Pseudomonas putida metR-I, HTH-type transcriptional regulator MetR

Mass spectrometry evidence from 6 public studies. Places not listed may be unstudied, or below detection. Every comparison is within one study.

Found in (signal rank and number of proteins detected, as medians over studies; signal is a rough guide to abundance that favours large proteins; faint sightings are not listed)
cultured cells — rank 1100 of 2000 (5 studies, 870 to 1200)

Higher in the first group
L-malate added to D-alanine vs D-alanine alone, in engineered Pseudomonas putida KT2440 strain grown in M9 minimal medium: 1.6× (n=3)
30 mM NaF vs no NaF in PP_3125 deletion, in Pseudomonas putida KT2440 cells in early exponential growth: 2.2× (n=3)
0.2 mM NaF vs no NaF in crcB deletion, in Pseudomonas putida KT2440 cells in early exponential growth: 1.5× (n=3)

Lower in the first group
CRISPRi PP_0368+PP_0751+PP_4189 vs control strain, in Pseudomonas putida KT2440 CRISPRi strains engineered for isoprenol production: 2× (n=3)
CRISPRi PP_0751+PP_4191 vs control strain, in Pseudomonas putida KT2440 CRISPRi strains engineered for isoprenol production: 2.4× (n=3)